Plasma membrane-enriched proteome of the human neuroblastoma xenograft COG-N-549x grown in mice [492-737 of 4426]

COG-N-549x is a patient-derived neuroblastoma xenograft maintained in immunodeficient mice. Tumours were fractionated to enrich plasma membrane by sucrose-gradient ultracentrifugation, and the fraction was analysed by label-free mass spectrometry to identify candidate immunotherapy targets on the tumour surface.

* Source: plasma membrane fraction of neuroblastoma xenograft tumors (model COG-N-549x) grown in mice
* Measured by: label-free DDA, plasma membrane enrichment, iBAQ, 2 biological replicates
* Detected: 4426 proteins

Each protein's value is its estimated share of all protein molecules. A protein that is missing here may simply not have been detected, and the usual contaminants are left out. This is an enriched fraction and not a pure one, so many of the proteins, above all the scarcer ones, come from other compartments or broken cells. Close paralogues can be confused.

Gene	Accession	Protein name	Amount (%)
CACNA2D1	P54289	Voltage-dependent calcium channel subunit alpha-2/delta-1	0.031
HNRNPH1	P31943	Heterogeneous nuclear ribonucleoprotein H	0.031
CHMP6	Q96FZ7	Charged multivesicular body protein 6	0.031
SUGT1	Q9Y2Z0	Protein SGT1 homolog	0.031
VGF	O15240	Neurosecretory protein VGF	0.031
RPS26/RPS26P11	P62854	Small ribosomal subunit protein eS26	0.031
TOMM20	Q15388	Mitochondrial import receptor subunit TOM20 homolog	0.031
PSMA2	P25787	Proteasome subunit alpha type-2	0.031
TPT1	P13693	Translationally-controlled tumor protein	0.031
LAMP1	P11279	Lysosome-associated membrane glycoprotein 1	0.031
STX12	Q86Y82	Syntaxin-12	0.03
DSTN	P60981	Destrin	0.03
RAB27B	O00194	Ras-related protein Rab-27B	0.03
EEF1B2	P24534	Elongation factor 1-beta	0.03
DNM1L	O00429	Dynamin-1-like protein	0.03
PSMA6	P60900	Proteasome subunit alpha type-6	0.03
MAGED2	Q9UNF1	Melanoma-associated antigen D2	0.03
PSMB7	Q99436	Proteasome subunit beta type-7	0.03
MDH2	P40926	Malate dehydrogenase, mitochondrial	0.03
MAP1LC3A	Q9H492	Microtubule-associated protein 1 light chain 3 alpha	0.03
AHCY	P23526	Adenosylhomocysteinase	0.03
PRKACB	P22694	cAMP-dependent protein kinase catalytic subunit beta	0.03
RPS15A	P62244	Small ribosomal subunit protein uS8	0.03
IPO9	Q96P70	Importin-9	0.029
SLC16A3	O15427	Monocarboxylate transporter 4	0.029
SEPTIN9	Q9UHD8	Septin-9	0.029
LMAN1	P49257	Protein ERGIC-53	0.029
SERPINH1	P50454	Serpin H1	0.029
UBE2M	P61081	NEDD8-conjugating enzyme Ubc12	0.029
PGRMC2	O15173	Membrane-associated progesterone receptor component 2	0.029
ADH5	P11766	Alcohol dehydrogenase class-3	0.029
TOMM22	Q9NS69	Mitochondrial import receptor subunit TOM22 homolog	0.029
FKBP2	P26885	Peptidyl-prolyl cis-trans isomerase FKBP2	0.029
DPYSL3	Q14195	Dihydropyrimidinase-related protein 3	0.029
TMCO1	Q9UM00	Calcium load-activated calcium channel	0.029
STOML2	Q9UJZ1	Stomatin-like protein 2, mitochondrial	0.029
ESYT1	Q9BSJ8	Extended synaptotagmin-1	0.029
LAMTOR4	Q0VGL1	Ragulator complex protein LAMTOR4	0.029
SDCBP	O00560	Syntenin-1	0.029
ANO6	Q4KMQ2	Anoctamin-6	0.029
IMMT	Q16891	MICOS complex subunit MIC60	0.029
RPS27	P42677	Small ribosomal subunit protein eS27	0.029
RAB11FIP1	Q6WKZ4	Rab11 family-interacting protein 1	0.028
PSMB4	P28070	Proteasome subunit beta type-4	0.028
VSNL1	P62760	Visinin-like protein 1	0.028
RCN2	Q14257	Reticulocalbin-2	0.028
SFXN1	Q9H9B4	Sideroflexin-1	0.028
UBE2V1	Q13404	Ubiquitin-conjugating enzyme E2 variant 1	0.028
ALDH3A2	P51648	Aldehyde dehydrogenase family 3 member A2	0.028
BCAP31	P51572	B-cell receptor-associated protein 31	0.028
SRC	P12931	Proto-oncogene tyrosine-protein kinase Src	0.028
RPL36A	P83881	Large ribosomal subunit protein eL42	0.027
NEDD8	Q15843	Ubiquitin-like protein NEDD8	0.027
XPO1	O14980	Exportin-1	0.027
SSR1	P43307	Translocon-associated protein subunit alpha	0.027
CISD2	Q8N5K1	CDGSH iron-sulfur domain-containing protein 2	0.027
SEC61G	P60059	Protein transport protein Sec61 subunit gamma	0.027
SLC2A3	P11169	Solute carrier family 2, facilitated glucose transporter member 3	0.027
HSD17B10	Q99714	3-hydroxyacyl-CoA dehydrogenase type-2	0.027
RPL29	P47914	Large ribosomal subunit protein eL29	0.027
ELOC	Q15369	Elongin-C	0.027
GLO1	Q04760	Lactoylglutathione lyase	0.027
KTN1	Q86UP2	Kinectin	0.027
PSMB1	P20618	Proteasome subunit beta type-1	0.027
ALB	P02768	Albumin	0.027
CUTA	O60888	Protein CutA	0.027
DNAJB11	Q9UBS4	DnaJ homolog subfamily B member 11	0.027
PDCD6IP	Q8WUM4	Programmed cell death 6-interacting protein	0.027
RPL35A	P18077	Large ribosomal subunit protein eL33	0.027
RPS25	P62851	Small ribosomal subunit protein eS25	0.026
RPS2	P15880	Small ribosomal subunit protein uS5	0.026
ABCC1	P33527	Multidrug resistance-associated protein 1	0.026
CLTA	P09496	Clathrin light chain A	0.026
PSMB5	P28074	Proteasome subunit beta type-5	0.026
CDC37	Q16543	Hsp90 co-chaperone Cdc37	0.026
LRRC57	Q8N9N7	Leucine-rich repeat-containing protein 57	0.026
CSRP1	P21291	Cysteine and glycine-rich protein 1	0.026
DYNC1H1	Q14204	Cytoplasmic dynein 1 heavy chain 1	0.026
FAF2	Q96CS3	FAS-associated factor 2	0.026
SGTA	O43765	Small glutamine-rich tetratricopeptide repeat-containing protein alpha	0.025
SLC25A3	Q00325	Solute carrier family 25 member 3	0.025
RPS3A	P61247	Small ribosomal subunit protein eS1	0.025
ADSL	P30566	Adenylosuccinate lyase	0.025
UBQLN1	Q9UMX0	Ubiquilin-1	0.025
JUP	P14923	Junction plakoglobin	0.025
PEA15	Q15121	Astrocytic phosphoprotein PEA-15	0.025
DPM1	O60762	Dolichol-phosphate mannosyltransferase subunit 1	0.025
RPL32	P62910	Large ribosomal subunit protein eL32	0.025
TLN1	Q9Y490	Talin-1	0.025
STX2	P32856	Syntaxin-2	0.025
UQCRH	P07919	Cytochrome b-c1 complex subunit 6, mitochondrial	0.025
ACTR2	P61160	Actin-related protein 2	0.025
FAM234A	Q9H0X4	Protein FAM234A	0.024
AKR1B1	P15121	Aldo-keto reductase family 1 member B1	0.024
RTN4	Q9NQC3	Reticulon-4	0.024
RPS17	P08708	Small ribosomal subunit protein eS17	0.024
UFM1	P61960	Ubiquitin-fold modifier 1	0.024
PFDN6	O15212	Prefoldin subunit 6	0.024
PRKAR2B	P31323	cAMP-dependent protein kinase type II-beta regulatory subunit	0.024
CPNE1	Q99829	Copine-1	0.024
PSMA3	P25788	Proteasome subunit alpha type-3	0.024
RELL1	Q8IUW5	RELT-like protein 1	0.024
RAB6B	Q9NRW1	Ras-related protein Rab-6B	0.024
COPS6	Q7L5N1	COP9 signalosome complex subunit 6	0.024
SPTB	P11277	Spectrin beta chain, erythrocytic	0.024
CDO1	Q16878	Cysteine dioxygenase type 1	0.024
FKBP4	Q02790	Peptidyl-prolyl cis-trans isomerase FKBP4	0.024
COMT	P21964	Catechol O-methyltransferase	0.024
ARPC1A	Q92747	Actin-related protein 2/3 complex subunit 1A	0.023
ATP5PB	P24539	ATP synthase peripheral stalk subunit b, mitochondrial	0.023
IER3IP1	Q9Y5U9	Immediate early response 3-interacting protein 1	0.023
NECTIN1	Q15223	Nectin-1	0.023
RAB5A	P20339	Ras-related protein Rab-5A	0.023
CRH	P06850	Corticoliberin	0.023
LAMTOR3	Q9UHA4	Ragulator complex protein LAMTOR3	0.023
LAMTOR2	Q9Y2Q5	Ragulator complex protein LAMTOR2	0.023
PFN2	P35080	Profilin-2	0.023
APH1A	Q96BI3	Gamma-secretase subunit APH-1A	0.023
SEC61A1	P61619	Protein transport protein Sec61 subunit alpha isoform 1	0.023
RUVBL2	Q9Y230	RuvB-like 2	0.023
MAP1LC3B/MAP1LC3B2	Q9GZQ8	Microtubule-associated protein 1 light chain 3 beta	0.023
ATP5MK	Q96IX5	ATP synthase F(0) complex subunit k, mitochondrial	0.023
C1QBP	Q07021	Complement component 1 Q subcomponent-binding protein, mitochondrial	0.023
PSMD7	P51665	26S proteasome non-ATPase regulatory subunit 7	0.023
ARF5	P84085	ADP-ribosylation factor 5	0.023
GLIPR2	Q9H4G4	Golgi-associated plant pathogenesis-related protein 1	0.023
HSPH1	Q92598	Heat shock protein 105 kDa	0.023
ACAT2	Q9BWD1	Acetyl-CoA acetyltransferase, cytosolic	0.023
DNAJA1	P31689	DnaJ homolog subfamily A member 1	0.023
TMOD1	P28289	Tropomodulin-1	0.023
CHMP5	Q9NZZ3	Charged multivesicular body protein 5	0.023
ILF2	Q12905	Interleukin enhancer-binding factor 2	0.023
SCAMP2	O15127	Secretory carrier-associated membrane protein 2	0.023
ATP6V1C1	P21283	V-type proton ATPase subunit C 1	0.023
PAFAH1B3	Q15102	Platelet-activating factor acetylhydrolase IB subunit alpha1	0.023
CD151	P48509	CD151 antigen	0.023
DYNLL2	Q96FJ2	Dynein light chain 2, cytoplasmic	0.023
PDCD6	O75340	Programmed cell death protein 6	0.022
USP5	P45974	Ubiquitin carboxyl-terminal hydrolase 5	0.022
ARHGAP1	Q07960	Rho GTPase-activating protein 1	0.022
GNG7	O60262	Guanine nucleotide-binding protein G(I)/G(S)/G(O) subunit gamma-7	0.022
CHMP1A	Q9HD42	Charged multivesicular body protein 1a	0.022
GET3	O43681	ATPase GET3	0.022
EIF4A2	Q14240	Eukaryotic initiation factor 4A-II	0.022
CSE1L	P55060	Exportin-2	0.022
MPZ	P25189	Myelin protein P0	0.022
RAB3C	Q96E17	Ras-related protein Rab-3C	0.022
TUFM	P49411	Elongation factor Tu, mitochondrial	0.022
RPS24	P62847	Small ribosomal subunit protein eS24	0.022
ATP5MG	O75964	ATP synthase F(0) complex subunit g, mitochondrial	0.021
NUDC	Q9Y266	Nuclear migration protein nudC	0.021
RBX1	P62877	E3 ubiquitin-protein ligase RBX1	0.021
PSMC4	P43686	26S proteasome regulatory subunit 6B	0.021
ACTR1A	P61163	Alpha-centractin	0.021
SPTAN1	Q13813	Spectrin alpha chain, non-erythrocytic 1	0.021
CNBP	P62633	CCHC-type zinc finger nucleic acid binding protein	0.021
ATXN10	Q9UBB4	Ataxin-10	0.021
CBX3	Q13185	Chromobox protein homolog 3	0.021
PAFAH1B1	P43034	Platelet-activating factor acetylhydrolase IB subunit beta	0.021
SLC25A5	P05141	ADP/ATP translocase 2	0.021
RHEB	Q15382	GTP-binding protein Rheb	0.021
SYP	P08247	Synaptophysin	0.021
GPC6	Q9Y625	Glypican-6	0.021
RPS9	P46781	Small ribosomal subunit protein uS4	0.021
MAP2K2	P36507	Dual specificity mitogen-activated protein kinase kinase 2	0.021
CPNE3	O75131	Copine-3	0.021
PSMA1	P25786	Proteasome subunit alpha type-1	0.021
MT-CO2	P00403	Cytochrome c oxidase subunit 2	0.021
HNRNPA3	P51991	Heterogeneous nuclear ribonucleoprotein A3	0.021
NPEPPS	P55786	Puromycin-sensitive aminopeptidase	0.021
CLIC1	O00299	Chloride intracellular channel protein 1	0.021
PRPF19	Q9UMS4	Pre-mRNA-processing factor 19	0.021
DYNLT1	P63172	Dynein light chain Tctex-type 1	0.021
UBXN1	Q04323	UBX domain-containing protein 1	0.021
MYL6B	P14649	Myosin light chain 6B	0.021
ATIC	P31939	Bifunctional purine biosynthesis protein ATIC	0.021
FAM163B	P0C2L3	Protein FAM163B	0.02
TMEM258	P61165	Dolichyl-diphosphooligosaccharide--protein glycosyltransferase subunit TMEM258	0.02
ACTN4	O43707	Alpha-actinin-4	0.02
SLC4A1	P02730	Band 3 anion transport protein	0.02
PSMD13	Q9UNM6	26S proteasome non-ATPase regulatory subunit 13	0.02
CCNY	Q8ND76	Cyclin-Y	0.02
MYO1B	O43795	Unconventional myosin-Ib	0.02
UBE2K	P61086	Ubiquitin-conjugating enzyme E2 K	0.02
NIPSNAP1	Q9BPW8	Protein NipSnap homolog 1	0.02
KHDRBS1	Q07666	KH domain-containing, RNA-binding, signal transduction-associated protein 1	0.02
ARL8A	Q96BM9	ADP-ribosylation factor-like protein 8A	0.02
SSR3	Q9UNL2	Translocon-associated protein subunit gamma	0.02
SEPTIN6	Q14141	Septin-6	0.02
APEX1	P27695	DNA repair nuclease/redox regulator APEX1	0.02
NUCB1	Q02818	Nucleobindin-1	0.02
ERO1A	Q96HE7	ERO1-like protein alpha	0.02
MPP1	Q00013	55 kDa erythrocyte membrane protein	0.02
PSMD11	O00231	26S proteasome non-ATPase regulatory subunit 11	0.019
CKAP4	Q07065	Cytoskeleton-associated protein 4	0.019
EIF1	P41567	Eukaryotic translation initiation factor 1	0.019
SLC39A14	Q15043	Metal cation symporter ZIP14	0.019
PARP1	P09874	Poly [ADP-ribose] polymerase 1	0.019
KIF5B	P33176	Kinesin-1 heavy chain	0.019
TSPAN18	Q96SJ8	Tetraspanin-18	0.019
GOSR2	O14653	Golgi SNAP receptor complex member 2	0.019
SLC39A7	Q92504	Zinc transporter SLC39A7	0.019
PAK2	Q13177	Serine/threonine-protein kinase PAK 2	0.019
RPS11	P62280	Small ribosomal subunit protein uS17	0.019
VAMP7	P51809	Vesicle-associated membrane protein 7	0.019
CDH13	P55290	Cadherin-13	0.019
DDAH2	O95865	Putative hydrolase DDAH2	0.019
PRMT1	Q99873	Protein arginine N-methyltransferase 1	0.019
RPS18	P62269	Small ribosomal subunit protein uS13	0.019
TRPV2	Q9Y5S1	Transient receptor potential cation channel subfamily V member 2	0.018
TMED4	Q7Z7H5	Transmembrane emp24 domain-containing protein 4	0.018
GPRIN1	Q7Z2K8	G protein-regulated inducer of neurite outgrowth 1	0.018
OXSR1	O95747	Serine/threonine-protein kinase OSR1	0.018
SUB1	P53999	Activated RNA polymerase II transcriptional coactivator p15	0.018
MTCH2	Q9Y6C9	Mitochondrial carrier homolog 2	0.018
EIF3I	Q13347	Eukaryotic translation initiation factor 3 subunit I	0.018
EPB41	P11171	Protein 4.1	0.018
EMD	P50402	Emerin	0.018
CDIPT	O14735	CDP-diacylglycerol--inositol 3-phosphatidyltransferase	0.018
DBI	P07108	Acyl-CoA-binding protein	0.018
TPPP3	Q9BW30	Tubulin polymerization-promoting protein family member 3	0.018
KRAS	P01116	GTPase KRas	0.018
TMEM205	Q6UW68	Transmembrane protein 205	0.018
ANXA1	P04083	Annexin A1	0.018
LRRC8A	Q8IWT6	Volume-regulated anion channel subunit LRRC8A	0.018
IGSF3	O75054	Immunoglobulin superfamily member 3	0.018
TPI1	P60174	Triosephosphate isomerase	0.018
DIABLO	Q9NR28	Diablo IAP-binding mitochondrial protein	0.018
ALYREF	Q86V81	THO complex subunit 4	0.018
SLC1A5	Q15758	Neutral amino acid transporter B(0)	0.018
SELENOF	O60613	Selenoprotein F	0.018
VBP1	P61758	Prefoldin subunit 3	0.018
ZMPSTE24	O75844	CAAX prenyl protease 1 homolog	0.018
ATP5MF	P56134	ATP synthase F(0) complex subunit f, mitochondrial	0.018
PSMC6	P62333	26S proteasome regulatory subunit 10B	0.017
STRA6	Q9BX79	Receptor for retinol uptake STRA6	0.017
NDRG4	Q9ULP0	Protein NDRG4	0.017
PSMC5	P62195	26S proteasome regulatory subunit 8	0.017
STX4	Q12846	Syntaxin-4	0.017
ATP2B4	P23634	Plasma membrane calcium-transporting ATPase 4	0.017
DDX5	P17844	Probable ATP-dependent RNA helicase DDX5	0.017
DYNC1I2	Q13409	Cytoplasmic dynein 1 intermediate chain 2	0.017
PSMC2	P35998	26S proteasome regulatory subunit 7	0.017
TXNDC17	Q9BRA2	Thioredoxin domain-containing protein 17	0.017
CNDP2	Q96KP4	Cytosolic non-specific dipeptidase	0.017
TSG101	Q99816	Tumor susceptibility gene 101 protein	0.017